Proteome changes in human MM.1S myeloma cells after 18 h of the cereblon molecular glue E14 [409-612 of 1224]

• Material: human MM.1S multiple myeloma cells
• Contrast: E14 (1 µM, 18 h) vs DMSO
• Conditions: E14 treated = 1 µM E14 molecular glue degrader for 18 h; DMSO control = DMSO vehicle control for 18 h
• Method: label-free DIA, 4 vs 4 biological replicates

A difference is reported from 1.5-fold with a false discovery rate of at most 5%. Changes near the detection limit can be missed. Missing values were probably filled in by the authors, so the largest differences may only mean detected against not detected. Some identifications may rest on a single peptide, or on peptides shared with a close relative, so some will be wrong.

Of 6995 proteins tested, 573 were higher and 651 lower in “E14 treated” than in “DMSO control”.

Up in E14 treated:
symbol,accession,protein name,fold change,consistent replicates,q
ISOC2,Q96AB3,Isochorismatase domain-containing protein 2,1.9-fold,4/4,3e-05
HADHB,P55084,"Trifunctional enzyme subunit beta, mitochondrial",1.9-fold,4/4,5e-05
MRPL41,Q8IXM3,Large ribosomal subunit protein mL41,1.9-fold,4/4,0.0003
ABHD11,Q8NFV4,sn-1-specific diacylglycerol lipase ABHD11,1.9-fold,4/4,0.001
SDHAF4,Q5VUM1,"Succinate dehydrogenase assembly factor 4, mitochondrial",1.9-fold,4/4,0.0002
CNPY4,Q8N129,Protein canopy homolog 4,1.9-fold,4/4,0.0002
MYDGF,Q969H8,Myeloid-derived growth factor,1.9-fold,4/4,5e-05
LYRM1,O43325,LYR motif-containing protein 1,1.9-fold,4/4,0.002
CYB5R2,Q6BCY4,NADH-cytochrome b5 reductase 2,1.9-fold,4/4,0.03
HABP2,Q14520,Factor VII-activating protease,1.9-fold,4/4,0.0001
MECR,Q9BV79,"Enoyl-[acyl-carrier-protein] reductase, mitochondrial",1.9-fold,4/4,0.0007
MRPS22,P82650,Small ribosomal subunit protein mS22,1.9-fold,4/4,9e-05
THBS1,P07996,Thrombospondin-1,1.9-fold,4/4,0.0006
SDHA,P31040,"Succinate dehydrogenase [ubiquinone] flavoprotein subunit, mitochondrial",1.9-fold,4/4,7e-05
FGF2,P09038,Fibroblast growth factor 2,1.9-fold,4/4,0.008
RCN1,Q15293,Reticulocalbin-1,1.9-fold,4/4,0.0005
DLAT,P10515,"Dihydrolipoyllysine-residue acetyltransferase component of pyruvate dehydrogenase complex, mitochondrial",1.9-fold,4/4,0.005
BNIP1,Q12981,Vesicle transport protein SEC20,1.9-fold,4/4,0.02
HSPA5,P11021,Endoplasmic reticulum chaperone BiP,1.9-fold,4/4,9e-05
CNPY2,Q9Y2B0,Protein canopy homolog 2,1.9-fold,4/4,0.0002
HDHD3,Q9BSH5,Haloacid dehalogenase-like hydrolase domain-containing protein 3,1.9-fold,4/4,0.0007
COQ9,O75208,"Ubiquinone biosynthesis protein COQ9, mitochondrial",1.9-fold,4/4,0.001
PDPR,Q8NCN5,"Pyruvate dehydrogenase phosphatase regulatory subunit, mitochondrial",1.9-fold,4/4,0.002
CARS2,Q9HA77,"Probable cysteine--tRNA ligase, mitochondrial",1.9-fold,4/4,8e-05
RAP1A,P62834,Ras-related protein Rap-1A,1.9-fold,4/4,0.01
FAM185A,Q8N0U4,Protein FAM185A,1.9-fold,4/4,0.05
GGH,Q92820,Gamma-glutamyl hydrolase,1.9-fold,4/4,0.01
CRELD2,Q6UXH1,Protein disulfide isomerase CRELD2,1.9-fold,4/4,0.0006
CASS4,Q9NQ75,Cas scaffolding protein family member 4,1.9-fold,4/4,0.01
GATM,P50440,"Glycine amidinotransferase, mitochondrial",1.9-fold,4/4,0.0004
MRPL12,P52815,Large ribosomal subunit protein bL12m,1.9-fold,4/4,0.002
MKI67,P46013,Proliferation marker protein Ki-67,1.9-fold,4/4,0.003
PDIA4,P13667,Protein disulfide-isomerase A4,1.9-fold,4/4,6e-05
MCUR1,Q96AQ8,Mitochondrial calcium uniporter regulator 1,1.9-fold,4/4,0.007
ETFRF1,Q6IPR1,Electron transfer flavoprotein regulatory factor 1,1.9-fold,4/4,0.009
MTIF3,Q9H2K0,"Translation initiation factor IF-3, mitochondrial",1.9-fold,4/4,0.002
CRYAB,P02511,Alpha-crystallin B chain,1.9-fold,4/4,0.02
C3,P01024,Complement C3,1.9-fold,4/4,0.01
REPIN1,Q9BWE0,DNA-binding protein REPIN1,1.9-fold,4/4,8e-05
USE1,Q9NZ43,Vesicle transport protein USE1,1.9-fold,4/4,0.009
CRYZ,Q08257,Quinone oxidoreductase,1.9-fold,4/4,0.0004
NDUFAF3,Q9BU61,NADH dehydrogenase [ubiquinone] 1 alpha subcomplex assembly factor 3,1.9-fold,4/4,0.0006
KYAT3,Q6YP21,Kynurenine--oxoglutarate transaminase 3,1.9-fold,4/4,0.0001
RAB6A/RAB6C/RAB6B,P20340,Ras-related protein Rab-6A,1.9-fold,4/4,0.002
COQ3,Q9NZJ6,"Ubiquinone biosynthesis O-methyltransferase, mitochondrial",1.9-fold,4/4,0.007
ARMCX3,Q9UH62,Armadillo repeat-containing X-linked protein 3,1.9-fold,4/4,0.008
ANAPC13,Q9BS18,Anaphase-promoting complex subunit 13,1.9-fold,4/4,0.02
MRPL48,Q96GC5,Large ribosomal subunit protein mL48,1.9-fold,4/4,0.02
IBA57,Q5T440,"Iron-sulfur cluster assembly factor IBA57, mitochondrial",1.9-fold,4/4,0.0005
UBXN4,Q92575,UBX domain-containing protein 4,1.9-fold,4/4,0.004
MRPL23,Q16540,Large ribosomal subunit protein uL23m,1.9-fold,4/4,0.0006
MRPS35,P82673,Small ribosomal subunit protein mS35,1.8-fold,4/4,7e-05
THEM4,Q5T1C6,Acyl-coenzyme A thioesterase THEM4,1.8-fold,4/4,0.0005
FMC1,Q96HJ9,Protein FMC1 homolog,1.8-fold,4/4,0.002
FBLN1,P23142,Fibulin-1,1.8-fold,4/4,0.0008
IGFLR1,Q9H665,IGF-like family receptor 1,1.8-fold,4/4,0.0002
MRPL50,Q8N5N7,Large ribosomal subunit protein mL50,1.8-fold,4/4,0.004
SEC22B,O75396,Vesicle-trafficking protein SEC22b,1.8-fold,4/4,0.001
SUPV3L1,Q8IYB8,"ATP-dependent RNA helicase SUPV3L1, mitochondrial",1.8-fold,4/4,0.0008
PRKCSH,P14314,Glucosidase 2 subunit beta,1.8-fold,4/4,7e-05
NDUFS8,O00217,"NADH dehydrogenase [ubiquinone] iron-sulfur protein 8, mitochondrial",1.8-fold,4/4,0.0002
PHB1,P35232,Prohibitin 1,1.8-fold,4/4,0.0001
PUDP,Q08623,Pseudouridine-5'-phosphatase,1.8-fold,4/4,0.002
MRM3,Q9HC36,"rRNA methyltransferase 3, mitochondrial",1.8-fold,4/4,0.0004
NDUFS3,O75489,"NADH dehydrogenase [ubiquinone] iron-sulfur protein 3, mitochondrial",1.8-fold,4/4,0.001
POFUT1,Q9H488,GDP-fucose protein O-fucosyltransferase 1,1.8-fold,4/4,8e-05
SERPINH1,P50454,Serpin H1,1.8-fold,4/4,0.0007
PDIA3,P30101,Protein disulfide-isomerase A3,1.8-fold,4/4,0.001
ESYT1,Q9BSJ8,Extended synaptotagmin-1,1.8-fold,4/4,0.003
MACROH2A1,O75367,Core histone macro-H2A.1,1.8-fold,4/4,0.002
ERO1A,Q96HE7,ERO1-like protein alpha,1.8-fold,4/4,0.02
STX7,O15400,Syntaxin-7,1.8-fold,4/4,0.001
NDUFAF5,Q5TEU4,"Arginine-hydroxylase NDUFAF5, mitochondrial",1.8-fold,4/4,0.002
COQ5,Q5HYK3,"2-methoxy-6-polyprenyl-1,4-benzoquinol methylase, mitochondrial",1.8-fold,4/4,0.003
CYB5A,P00167,Cytochrome b5,1.8-fold,4/4,0.01
PMPCB,O75439,Mitochondrial-processing peptidase subunit beta,1.8-fold,4/4,5e-05
TLN2,Q9Y4G6,Talin-2,1.8-fold,4/4,0.02
MRPL15,Q9P015,Large ribosomal subunit protein uL15m,1.8-fold,4/4,0.0004
ASAH1,Q13510,Acid ceramidase,1.8-fold,4/4,0.01
NPM1,E5RGW4,Nucleophosmin,1.8-fold,4/4,0.0004
LYRM4,Q9HD34,LYR motif-containing protein 4,1.8-fold,4/4,0.007
HPDL,Q96IR7,4-hydroxyphenylpyruvate dioxygenase-like protein,1.8-fold,4/4,0.002
PCK2,Q16822,"Phosphoenolpyruvate carboxykinase [GTP], mitochondrial",1.8-fold,4/4,8e-05
SDF2L1,Q9HCN8,Stromal cell-derived factor 2-like protein 1,1.8-fold,4/4,0.0006
MRPS16,Q9Y3D3,Small ribosomal subunit protein bS16m,1.8-fold,4/4,0.0005
RAP1B/RAP1A,P61224,Ras-related protein Rap-1b,1.8-fold,4/4,0.0004
NUDT19,A8MXV4,Acyl-coenzyme A diphosphatase NUDT19,1.8-fold,4/4,0.0004
DNASE2,O00115,Deoxyribonuclease-2-alpha,1.8-fold,4/4,0.0004
NQO2,P16083,Ribosyldihydronicotinamide dehydrogenase [quinone],1.8-fold,4/4,0.005
TUBB1,Q9H4B7,Tubulin beta-1 chain,1.8-fold,4/4,0.002
SLC12A2,P55011,Solute carrier family 12 member 2,1.8-fold,4/4,0.002
HMGCL,P35914,"Hydroxymethylglutaryl-CoA lyase, mitochondrial",1.8-fold,4/4,0.001
NUP54,Q7Z3B4,Nucleoporin p54,1.8-fold,4/4,0.0001
SSBP1,Q04837,"Single-stranded DNA-binding protein, mitochondrial",1.8-fold,4/4,0.001
OGDH,Q02218,2-oxoglutarate dehydrogenase complex component E1,1.8-fold,4/4,0.0006
HSD17B8,Q92506,(3R)-3-hydroxyacyl-CoA dehydrogenase,1.8-fold,4/4,7e-05
SLMAP,Q14BN4,Sarcolemmal membrane-associated protein,1.8-fold,4/4,0.01
SUCLA2,Q9P2R7,"Succinate--CoA ligase [ADP-forming] subunit beta, mitochondrial",1.8-fold,4/4,0.0003
FDX1,P10109,"Adrenodoxin, mitochondrial",1.8-fold,4/4,0.0006
CTBS,Q01459,Di-N-acetylchitobiase,1.8-fold,4/4,0.0005
PMPCA,Q10713,Mitochondrial-processing peptidase subunit alpha,1.8-fold,4/4,0.002
TXN2,Q99757,"Thioredoxin, mitochondrial",1.8-fold,4/4,0.0004

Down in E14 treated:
symbol,accession,protein,fold change,consistent replicates,q
ANKRD10,Q9NXR5,Ankyrin repeat domain-containing protein 10,2.3-fold,4/4,6e-05
MACIR,Q96GV9,Macrophage immunometabolism regulator,2.3-fold,4/4,0.001
POU2AF1,Q16633,POU domain class 2-associating factor 1,2.3-fold,4/4,0.0006
IKBKE,Q14164,Inhibitor of nuclear factor kappa-B kinase subunit epsilon,2.3-fold,4/4,0.002
FPGS,Q05932,"Folylpolyglutamate synthase, mitochondrial",2.3-fold,4/4,0.0001
APOL1,O14791,Apolipoprotein L1,2.3-fold,4/4,0.02
STAT3,A0A7I2V2G1,Signal transducer and activator of transcription,2.2-fold,4/4,0.03
MAGEA1/MAGEA4/MAGEA8/…,P43355,Melanoma-associated antigen 1,2.2-fold,4/4,0.001
ELF1,P32519,ETS-related transcription factor Elf-1,2.2-fold,4/4,3e-05
ANAPC11,Q9NYG5,Anaphase-promoting complex subunit 11,2.2-fold,4/4,0.008
LRRC42,Q9Y546,Leucine-rich repeat-containing protein 42,2.2-fold,4/4,0.04
RAPGEF2,Q9Y4G8,Rap guanine nucleotide exchange factor 2,2.2-fold,4/4,0.03
CPT1A,P50416,"Carnitine O-palmitoyltransferase 1, liver isoform",2.2-fold,4/4,0.04
GUCY1A1,Q02108,Guanylate cyclase soluble subunit alpha-1,2.2-fold,4/4,0.0007
CEP68,Q76N32,Centrosomal protein of 68 kDa,2.2-fold,4/4,0.01
DFFB,O76075,DNA fragmentation factor subunit beta,2.2-fold,4/4,0.04
ECD,O95905,Protein ecdysoneless homolog,2.2-fold,4/4,0.0003
ASPM,Q8IZT6,Abnormal spindle-like microcephaly-associated protein,2.2-fold,4/4,0.0001
CCDC28A,Q8IWP9,Coiled-coil domain-containing protein 28A,2.2-fold,4/4,0.003
TCF25,Q9BQ70,Ribosome quality control complex subunit TCF25,2.2-fold,4/4,0.0003
TIPIN,Q9BVW5,TIMELESS-interacting protein,2.2-fold,4/4,0.004
ABCD3,P28288,ATP-binding cassette sub-family D member 3,2.2-fold,4/4,0.004
PLSCR1,O15162,Phospholipid scramblase 1,2.2-fold,4/4,0.007
NARF,Q9UHQ1,Nuclear prelamin A recognition factor,2.2-fold,4/4,0.0005
GNL3L,Q9NVN8,Guanine nucleotide-binding protein-like 3-like protein,2.2-fold,4/4,5e-05
AEBP2,Q6ZN18,Zinc finger protein AEBP2,2.2-fold,4/4,0.007
DBF4,Q9UBU7,Protein DBF4 homolog A,2.2-fold,4/4,0.04
FOXP2,O15409,Forkhead box protein P2,2.2-fold,4/4,0.01
ESCO2,Q56NI9,N-acetyltransferase ESCO2,2.2-fold,4/4,0.0007
KCTD5,Q9NXV2,BTB/POZ domain-containing protein KCTD5,2.2-fold,4/4,0.0002
AURKB,Q96GD4,Aurora kinase B,2.2-fold,4/4,0.0004
TFEB,P19484,Transcription factor EB,2.2-fold,4/4,0.02
HSH2D,Q96JZ2,Hematopoietic SH2 domain-containing protein,2.1-fold,4/4,0.0002
CDK6,Q00534,Cyclin-dependent kinase 6,2.1-fold,4/4,7e-05
SKA3,Q8IX90,Spindle and kinetochore-associated protein 3,2.1-fold,4/4,0.0002
NFIL3,Q16649,Nuclear factor interleukin-3-regulated protein,2.1-fold,4/4,7e-05
CXorf38,Q8TB03,Uncharacterized protein CXorf38,2.1-fold,4/4,0.04
CSNK1A1/CSNK1A1L,P48729,Casein kinase I isoform alpha,2.1-fold,4/4,0.001
AURKA,O14965,Aurora kinase A,2.1-fold,4/4,0.004
TMEM123,Q8N131,Porimin,2.1-fold,4/4,0.001
USP28,Q96RU2,Ubiquitin carboxyl-terminal hydrolase 28,2.1-fold,4/4,5e-05
NAB1,Q13506,NGFI-A-binding protein 1,2.1-fold,4/4,0.04
KLHL12,Q53G59,Kelch-like protein 12,2.1-fold,4/4,0.04
CLSPN,Q9HAW4,Claspin,2.1-fold,4/4,0.0004
TCAF1,Q9Y4C2,TRPM8 channel-associated factor 1,2.1-fold,4/4,0.03
STK32C,Q86UX6,Serine/threonine-protein kinase 32C,2.1-fold,4/4,0.01
ZNF217,O75362,Zinc finger protein 217,2.1-fold,4/4,0.0004
OGFOD2,Q6N063,2-oxoglutarate and iron-dependent oxygenase domain-containing protein 2,2.1-fold,4/4,0.03
MYO5C,Q9NQX4,Unconventional myosin-Vc,2.1-fold,4/4,0.02
MAP2K7,O14733,Dual specificity mitogen-activated protein kinase kinase 7,2.1-fold,4/4,6e-05
MSL2,Q9HCI7,E3 ubiquitin-protein ligase MSL2,2.1-fold,4/4,0.004
TEX30,Q5JUR7,Testis-expressed protein 30,2.1-fold,4/4,0.02
KDM3A,Q9Y4C1,Lysine-specific demethylase 3A,2.1-fold,4/4,0.0004
RUFY2,Q8WXA3,RUN and FYVE domain-containing protein 2,2.1-fold,4/4,0.04
SPDL1,Q96EA4,Protein Spindly,2.1-fold,4/4,0.001
FAM53B,Q14153,Protein FAM53B,2.1-fold,4/4,0.004
TRIM27,P14373,Zinc finger protein RFP,2.1-fold,4/4,0.0006
NOB1,Q9ULX3,RNA-binding protein NOB1,2-fold,4/4,4e-05
MEA1,Q16626,Male-enhanced antigen 1,2-fold,4/4,0.004
FNIP1,Q8TF40,Folliculin-interacting protein 1,2-fold,4/4,0.009
DTL,Q9NZJ0,Denticleless protein homolog,2-fold,4/4,0.0005
ABHD4,Q8TB40,(Lyso)-N-acylphosphatidylethanolamine lipase,2-fold,4/4,0.006
DAPK1,P53355,Death-associated protein kinase 1,2-fold,4/4,0.03
KIF4A/KIF4B,O95239,Chromosome-associated kinesin KIF4A,2-fold,4/4,0.0005
CCDC32,Q9BV29,Coiled-coil domain-containing protein 32,2-fold,4/4,0.0005
HECTD1,Q9ULT8,E3 ubiquitin-protein ligase HECTD1,2-fold,4/4,0.0003
CEP78,Q5JTW2,Centrosomal protein of 78 kDa,2-fold,4/4,0.002
FAM111A,Q96PZ2,Serine protease FAM111A,2-fold,4/4,0.001
CDC45,O75419,Cell division control protein 45 homolog,2-fold,4/4,0.0006
BUB1B,O60566,Mitotic checkpoint serine/threonine-protein kinase BUB1 beta,2-fold,4/4,3e-05
TBC1D9,Q6ZT07,TBC1 domain family member 9,2-fold,4/4,0.03
PDCD2,Q16342,Programmed cell death protein 2,2-fold,4/4,0.0004
FLCN,Q8NFG4,Folliculin,2-fold,4/4,0.0008
GTSE1,Q9NYZ3,G2 and S phase-expressed protein 1,2-fold,4/4,0.002
PIAS4,Q8N2W9,E3 SUMO-protein ligase PIAS4,2-fold,4/4,0.0002
TTF2,Q9UNY4,Transcription termination factor 2,2-fold,4/4,0.001
CEP104,O60308,Centrosomal protein of 104 kDa,2-fold,4/4,0.009
SHROOM2/SHROOM3/SHROOM4,Q13796,Protein Shroom2,2-fold,4/4,0.0001
FBXW5,Q969U6,F-box/WD repeat-containing protein 5,2-fold,4/4,0.009
TTC12,Q9H892,Tetratricopeptide repeat protein 12,2-fold,4/4,0.003
TXNIP,Q9H3M7,Thioredoxin-interacting protein,2-fold,4/4,0.001
S100PBP,Q96BU1,S100P-binding protein,2-fold,4/4,0.004
ATAD2,Q6PL18,ATPase family AAA domain-containing protein 2,2-fold,4/4,6e-05
FOXO3,O43524,Forkhead box protein O3,2-fold,4/4,8e-05
KIFC1,Q9BW19,Kinesin-like protein KIFC1,2-fold,4/4,8e-05
BRIP1,Q9BX63,Fanconi anemia group J protein,2-fold,4/4,0.001
COPRS,Q9NQ92,Coordinator of PRMT5 and differentiation stimulator,2-fold,4/4,0.0005
USP38,Q8NB14,Ubiquitin carboxyl-terminal hydrolase 38,2-fold,4/4,0.004
CXXC4,J9JIF5,CXXC-type zinc finger protein 4,2-fold,4/4,0.001
RESF1,Q9HCM1,Retroelement silencing factor 1,2-fold,4/4,0.008
LONP2,Q86WA8,"Lon protease homolog 2, peroxisomal",2-fold,4/4,0.0009
ETFA,P13804,"Electron transfer flavoprotein subunit alpha, mitochondrial",2-fold,4/4,0.0001
DDX11/DDX11L8,Q96FC9,ATP-dependent DNA helicase DDX11,2-fold,4/4,0.0009
KIF15,Q9NS87,Kinesin-like protein KIF15,2-fold,4/4,0.0005
MFN2,O95140,Mitofusin-2,2-fold,4/4,0.0001
PRR14,Q9BWN1,Proline-rich protein 14,2-fold,4/4,0.02
KIF20B,Q96Q89,Kinesin-like protein KIF20B,2-fold,4/4,0.002
FBXO21,O94952,F-box only protein 21,1.9-fold,4/4,0.01
NDC80,O14777,Kinetochore protein NDC80 homolog,1.9-fold,4/4,3e-05
ODF2,Q5BJF6,Outer dense fiber protein 2,1.9-fold,4/4,0.01
NUF2,Q9BZD4,Kinetochore protein Nuf2,1.9-fold,4/4,8e-05
SENP6,Q9GZR1,Sentrin-specific protease 6,1.9-fold,4/4,0.004